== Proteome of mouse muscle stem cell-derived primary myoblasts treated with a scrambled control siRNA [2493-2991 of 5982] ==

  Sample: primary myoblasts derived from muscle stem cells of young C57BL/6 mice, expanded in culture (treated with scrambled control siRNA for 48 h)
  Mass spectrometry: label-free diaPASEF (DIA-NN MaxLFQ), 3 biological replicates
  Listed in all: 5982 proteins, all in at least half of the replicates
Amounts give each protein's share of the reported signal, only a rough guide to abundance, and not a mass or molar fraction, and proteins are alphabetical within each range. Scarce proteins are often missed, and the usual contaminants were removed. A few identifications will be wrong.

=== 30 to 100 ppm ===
Aak1 [Q3UHJ0]; Aamdc [Q8R0P4]; Aasdhppt [Q9CQF6]; Abhd14b [E9QN99]; Ablim1 [Q8K4G5]; Acadsb [Q9DBL1]; Acbd3 [Q8BMP6]; Acox3 [Q9EPL9]; Acsl1 [P41216]; Acsl3 [Q9CZW4]; Aen [Q9CZI9]; Afap1 [Q80YS6].
Afg3l2 [Q8JZQ2]; Agpat1 [O35083]; Agpat3 [Q9D517]; Ahcyl1 [Q80SW1]; Ahsa2 [Q8N9S3]; Akr1e2 [Q9DCT1]; Aldh1l2 [Q8K009]; Aldh6a1 [Q9EQ20]; Alg2 [Q9DBE8]; Alg5 [Q9DB25]; Amdhd2 [Q8JZV7]; Ampd2 [Q9DBT5].
Anapc1 [P53995]; Anapc7 [Q9WVM3]; Ank3 [G5E8K5]; Anks1a [P59672]; Anln [Q8K298]; Ano6 [Q6P9J9]; Ap1g1 [P22892]; Ap3m1 [Q9JKC8]; Apaf1 [O88879]; Arhgap21 [Q6DFV3]; Arhgef40 [Q3UPH7]; Armc10 [Q9D0L7].
Armc8 [Q9DBR3]; Armcx2 [Q6A058]; Arpc1a [Q9R0Q6]; Atad2 [Q8CDM1]; Atp11c [Q9QZW0]; Atp6v0a1 [Q9Z1G4]; Atp6v0d1 [P51863]; Atp6v1c1 [Q9Z1G3]; Atp6v1d [P57746]; Atrx [Q61687]; Atxn7l3b [Q3UD01]; Auh [Q9JLZ3].
Babam1 [Q3UI43]; Bacc1 [Q9DCT6]; Bag5 [Q8CI32]; Bccip [Q9CWI3]; Bnip2 [O54940]; Bphl [Q8R164]; Bpnt2 [Q80V26]; Brix1 [Q9DCA5]; Bysl [O54825]; C1qtnf3 [Q9ES30]; Cacna2d1 [O08532]; Casp8 [O89110].
Ccdc124 [Q9D8X2]; Cdc26 [Q99JP4]; Cdk17 [Q8K0D0]; Cdk18 [Q04899]; Cdk7 [Q03147]; Cdkn2a [P51480]; Cers2 [Q924Z4]; Cetn2 [Q9R1K9]; Cfap20 [Q8BTU1]; Cfap36 [Q8C6E0]; Cfb [P04186]; Chchd6 [Q91VN4].
Chmp1b2/Chmp1b1 [Q9CQD4]; Chrnb1 [P09690]; Cirbp [P60824]; Cks2 [P56390]; Clasp1 [Q80TV8]; Cmc1 [Q9CPZ8]; Cmtr1 [Q9DBC3]; Cnot11 [Q9CWN7]; Cnot9 [Q9JKY0]; Cnpy3 [Q9DAU1]; Cnpy4 [Q8BQ47]; Col1a1 [P11087].
Col4a1 [P02463]; Commd2 [Q8BXC6]; Commd5 [A0A0R4J0U7]; Commd6 [Q3V4B5]; Commd8 [Q9CZG3]; Cops7b [Q8BV13]; Coq7 [P97478]; Coq9 [Q8K1Z0]; Cox17 [P56394]; Cpb1 [B2RS76]; Cpn1 [Q9JJN5]; Cpsf2 [O35218].
Cpsf4 [Q8BQZ5]; Cpt2 [P52825]; Creld1 [Q91XD7]; Crip1 [P63254]; Cryz [P47199]; Csk [P41241]; Csrp2 [P97314]; Ctdp1 [Q7TSG2]; Cul4b [A2A432]; Cul7 [Q8VE73]; Cwc22 [Q8C5N3]; Cyth1/Cyth2 [Q9QX11].
Dapk3 [O54784]; Dcaf13 [Q6PAC3]; Dctn5 [Q9QZB9]; Dctn6 [Q9WUB4]; Dcun1d5 [Q9CXV9]; Dcxr [Q91X52]; Ddhd2 [Q80Y98]; Ddx10 [Q80Y44]; Ddx20 [Q9JJY4]; Ddx52 [Q8K301]; Dhx29 [Q6PGC1]; Diaph1 [O08808].
Dipk2a [Q3USZ8]; Dnaaf10 [Q8BGF3]; Dnajc21 [E9Q8D0]; Dnajc8 [Q6NZB0]; Dnm3 [Q8BZ98]; Dnttip2 [Q8R2M2]; Dock8 [Q8C147]; Dph5 [Q9CWQ0]; Dpm1 [O70152]; Dusp12 [Q9D0T2]; Dyrk1a [Q61214]; Echdc1 [Q9D9V3].
Eci2 [Q9WUR2]; Ecsit [Q9QZH6]; Eea1 [Q8BL66]; Eed [Q921E6]; Efhd2 [Q9D8Y0]; Ehmt1 [Q5DW34]; Eif2b1 [Q99LC8]; Eif2b2 [Q99LD9]; Eif4e2 [Q8BMB3]; Eif4enif1 [Q9EST3]; Eif4g3 [Q80XI3]; Elp2 [Q91WG4].
Elp5 [Q99L85]; Emc3 [Q99KI3]; Emc6 [Q9CQW0]; Endod1 [Q8C522]; Endog [O08600]; Eno2 [P17183]; Epm2aip1 [Q8VEH5]; Eps8 [Q08509]; Exoc4 [O35382]; Exosc3 [Q7TQK4]; Exosc5 [Q9CRA8]; Exosc7 [Q9D0M0].
Fam114a1 [Q9D281]; Fam91a1 [Q3UVG3]; Fbxo6 [Q9QZN4]; Flad1 [Q8R123]; Fmod [P50608]; Fntb [Q8K2I1]; Ftsj3 [Q9DBE9]; Gadd45gip1 [Q9CR59]; Galns [Q571E4]; Gatad2b [Q8VHR5]; Gba1 [P17439]; Gbe1 [Q9D6Y9].
Gbp9 [Q8BTS3]; Get4 [Q9D1H7]; Gfer [P56213]; Gfpt1 [P47856]; Gga2 [Q6P5E6]; Gins3 [Q9CY94]; Glmn [Q8BZM1]; Glmp [Q9JHJ3]; Glrx2 [Q923X4]; Gltp [Q9JL62]; Gm58354 [A0AAQ4VMW9]; Gna13 [P27601].
Gnai3 [Q9DC51]; Gng5 [Q80SZ7]; Gnl2 [Q99LH1]; Golim4 [D3YVW2]; Gosr1 [O88630]; Gpaa1 [Q9WTK3]; Gpam [Q61586]; Gpnmb [Q99P91]; Gpt2 [Q8BGT5]; Gpx8 [Q9D7B7]; Grcc10 [O35127]; Grsf1 [Q8C5Q4].
Gstz1 [Q9WVL0]; Gtf3c5 [Q8R2T8]; Gys1 [Q9Z1E4]; H6pd [Q8CFX1]; Hars2 [Q99KK9]; Hdac3 [O88895]; Hdgfl2 [Q3UMU9]; Heatr1 [G3X9B1]; Hgh1 [Q8C3I8]; Hmox2 [O70252]; Hnrnph3 [D3YWT1]; Hook3 [Q8BUK6].
Hspa13 [Q8BM72]; Hspa1a/Hspa1b [Q61696]; Idi1 [P58044]; Ifitm3 [Q9CQW9]; Ift122 [Q6NWV3]; Igfbp2 [P47877]; Ikbkb [O88351]; Inpp1 [P49442]; Iscu [Q9D7P6]; Isg20l2 [Q3U1G5]; Isoc1 [Q91V64]; Itgav [P43406].
Itgb4 [A2A863]; Ivns1abp [Q920Q8]; Iws1 [Q8C1D8]; Jph2 [Q9ET78]; Jpt2 [Q6PGH2]; Kdm2a [P59997]; Kdsr [Q6GV12]; Kgd4 [Q9CQX8]; Kif4 [P33174]; Klc1 [Q7TNF4]; Klhl9 [Q6ZPT1]; Klkb1 [P26262].
Kpna6 [O35345]; Krr1 [Q8BGA5]; Lage3 [Q9CR70]; Lancl1 [O89112]; Ldah [Q8BVA5]; Lgmn [O89017]; Llgl1 [Q80Y17]; Lmo7 [A0AAQ4VMW6]; Lrrfip2 [Q91WK0]; Lsm1 [Q8VC85]; Lsm14b [Q8CGC4]; Luzp1 [Q8R4U7].
Lxn [P70202]; Ly75 [Q60767]; Lyn [P25911]; Lyrm4 [Q8K215]; Mad1l1 [Q9WTX8]; Mapk3 [Q63844]; Mapk8ip3 [Q9ESN9]; Mapre3 [Q6PER3]; Mark2 [Q05512]; Mccc1 [Q99MR8]; Mccc2 [Q3ULD5]; Mcmbp [Q8R3C0].
Mecp2 [Q9Z2D6]; Mecr [Q9DCS3]; Med13 [Q5SWW4]; Metap2 [O08663]; Mettl1 [Q9Z120]; Mgmt [P26187]; Micu1 [Q8VCX5]; Mmp14 [P53690]; Mre11 [Q61216]; Mrpl1 [Q99N96]; Mrpl16 [Q99N93]; Mrpl20 [Q9CQL4].
Mrpl4 [Q9DCU6]; Mrpl41 [Q9CQN7]; Mrpl49 [Q9CQ40]; Mrpl50 [Q8VDT9]; Mrpl55 [Q9CZ83]; Mrpl58 [Q8R035]; Mrps10 [Q80ZK0]; Mrps12 [O35680]; Mrps14 [Q9CR88]; Mrps15 [Q9DC71]; Mrps28 [Q9CY16]; Msh6 [P54276].
Mtcl2 [E1U8D0]; Mtfr1l [Q9CWE0]; Myl1 [P05977]; Myo1b [P46735]; Naa30 [Q8CES0]; Naxd [Q9CZ42]; Nceh1 [Q8BLF1]; Ncoa5 [Q91W39]; Ncor2 [Q9WU42]; Ndc1 [Q8VCB1]; Ndufaf2 [Q59J78]; Ndufaf3 [Q9JKL4].
Ndufv3 [Q3U422]; Nefm [P08553]; Nemf [Q8CCP0]; Nexn [A0A0G2JEX1]; Nfkb1 [P25799]; Nfs1 [Q9Z1J3]; Nfyc [P70353]; Nhlrc2 [Q8BZW8]; Nip7 [Q9CXK8]; Nipsnap3b [Q9CQE1]; Nol3 [Q9D1X0]; Nop14 [Q8R3N1].
Nop16 [Q9CPT5]; Nt5c3b [Q3UFY7]; Nt5dc3 [Q3UHB1]; Nubpl [Q9CWD8]; Nudcd1 [Q6PIP5]; Nudt9 [Q8BVU5]; Nup35 [Q8R4R6]; Nup43 [P59235]; Oxct1 [Q9D0K2]; P10404 (MLV-related proviral Env polyprotein); Pacs1 [Q8K212]; Paf1 [Q8K2T8].
Pam16 [Q9CQV1]; Pc [Q05920]; Pcbd2 [Q9CZL5]; Pcdha4/Pcdhga4 [O88689]; Pcolce [Q61398]; Pdcd10 [Q8VE70]; Pde12 [Q3TIU4]; Pdlim4 [P70271]; Pds5a [Q6A026]; Pex11b [Q9Z210]; Pfdn4 [E9Q6U4]; Pgm5 [Q8BZF8].
Phf6 [Q9D4J7]; Pih1d1 [Q9CQJ2]; Pip4p2 [Q9CZX7]; Pir [Q9D711]; Pkig [O70139]; Pkn1 [P70268]; Pkn2 [Q8BWW9]; Pnkp [Q9JLV6]; Pofut2 [Q8VHI3]; Poglut2 [Q9JHP7]; Poglut3 [G5E897]; Pole3 [Q9JKP7].
Polr1d [P97304]; Polr2i [P60898]; Polr2l [P62876]; Pon2 [Q62086]; Pop4 [Q9CR08]; Pop7 [Q9DCH2]; Postn [Q62009]; Ppie [Q9QZH3]; Ppih [Q9D868]; Ppm1f [Q8CGA0]; Ppp1r2 [Q9DCL8]; Pqbp1 [Q91VJ5].
Prkcd [P28867]; Prkra [Q9WTX2]; Prp4k [Q61136]; Psme4 [Q5SSW2]; Psmg4 [P0C7N9]; Ptbp2 [Q91Z31]; Ptk2 [P34152]; Ptpn2 [Q06180]; Pum1 [Q80U78]; Pum2 [Q80U58]; Pus10 [Q9D3U0]; Pycr1 [Q922W5].
Qtrt1 [Q9JMA2]; Qtrt2 [B8ZXI1]; Rab11fip5 [Q8R361]; Rab35 [Q6PHN9]; Rab3gap1 [Q80UJ7]; Rab8a [P55258]; Rad21 [Q61550]; Rars2 [Q3U186]; Rasa4 [Q6PFQ7]; Rbbp5 [Q8BX09]; Rbbp6 [P97868]; Rbbp9 [O88851].
Rbfox2 [Q8BP71]; Rbm15 [Q0VBL3]; Rbm28 [Q8CGC6]; Rbm4b [Q8VE92]; Rela [Q04207]; Rexo2 [Q9D8S4]; Rexo4 [Q6PAQ4]; Rhbdd1 [Q8BHC7]; Riox2 [Q8CD15]; Ripk2 [P58801]; Rmdn1 [Q9DCV4]; Rnf114 [Q9ET26].
Rpap1 [Q80TE0]; Rpf2 [Q9JJ80]; Rpp38 [A2AJG0]; Rpp40 [Q8R1F9]; Rprd2 [Q6NXI6]; Rps27 [Q6ZWU9]; Rps6ka3 [P18654]; Rrp1b [Q91YK2]; Rrp8 [Q9DB85]; Rsrc2 [A2RTL5]; Rtn4ip1 [Q924D0]; Runx1 [Q3UM65].
Sart1 [Q9Z315]; Sbf2 [E9PXF8]; Sccpdh [Q8R127]; Scpep1 [Q920A5]; Scrn2 [Q8VCA8]; Sdhaf2 [Q8C6I2]; Sdhc [Q9CZB0]; Sec16a [E9QAT4]; Sec24a [Q3U2P1]; Sfxn1 [Q99JR1]; Shoc2 [O88520]; Slk [O54988].
Smad3 [Q8BUN5]; Smarcb1 [Q9Z0H3]; Smarcc2 [Q6PDG5]; Smarce1 [O54941]; Sms [P97355]; Smyd5 [Q3TYX3]; Snap29 [Q9ERB0]; Snap47 [Q8R570]; Snrnp27 [Q8K194]; Snx27 [Q3UHD6]; Son [H9KV00]; Sorbs2 [Q3UTJ2].
Sphk2 [Q9JIA7]; Spp1 [P10923]; Sppl2a [Q9JJF9]; Srek1 [Q8BZX4]; Srxn1 [Q9D975]; Stam2 [O88811]; Stau1 [Q9Z108]; Stk24 [Q99KH8]; Stn1 [Q8K2X3]; Strn4 [P58404]; Supt6h [Q62383]; Supv3l1 [Q80YD1].
Suz12 [Q80U70]; Syf2 [Q9D198]; Sync [Q9EPM5]; Tagln [P37804]; Tbc1d1 [Q60949]; Tbc1d13 [Q8R3D1]; Tbc1d17 [Q8BYH7]; Tbc1d22a [Q8R5A6]; Tbpl1 [P62340]; Tceal5/Tceal3 [Q8CCT4]; Tceal8 [Q9CZY2]; Tcirg1 [Q9JHF5].
Tfip11 [Q9ERA6]; Tgs1 [Q923W1]; Thoc1 [Q8R3N6]; Thoc7 [Q7TMY4]; Tkfc [Q8VC30]; Tm9sf2 [P58021]; Tma7 [Q8K003]; Tmed5 [Q9CXE7]; Tmem214 [Q8BM55]; Tmem87a [Q8BXN9]; Tmx2 [Q9D710]; Tnnt3 [Q9QZ47].
Tnpo2 [Q99LG2]; Tor1aip2 [Q8BYU6]; Tp53bp1 [P70399]; Trafd1 [Q3UDK1]; Trmt1l [A2RSY6]; Trmt61a [Q80XC2]; Trp53i11 [A2AGS6]; Tsg101 [Q61187]; Tspan6 [O70401]; Ttc27 [Q8CD92]; Ttc9c [Q810A3]; Ttl [P38585].
Tubgcp2 [Q921G8]; Tyms [P07607]; Ubap1 [Q8BH48]; Ube2o [Q6ZPJ3]; Ube2q1 [Q7TSS2]; Upp1 [P52624]; Uqcc2 [Q9CQY6]; Vars2 [Q3U2A8]; Vkorc1 [Q9CRC0]; Vma22 [Q8VE99]; Vps26b [Q8C0E2]; Vps36 [Q91XD6].
Vps37b [Q8R0J7]; Vrk1 [Q80X41]; Vrk3 [Q8K3G5]; Washc1 [Q8VDD8]; Washc5 [Q8C2E7]; Wdr11 [Q8K1X1]; Wdr13 [Q91V09]; Wdr26 [Q8C6G8]; Wdr48 [Q8BH57]; Wdr75 [Q3U821]; Wipi1 [Q8R3E3]; Wipi2 [Q80W47].
Wls [Q6DID7]; Xirp1 [A0A571BDS0]; Xrn1 [A0A087WQN7]; Yipf4 [Q8C407]; Zcchc8 [Q9CYA6]; Zfr [O88532]; Znfx1 [Q8R151].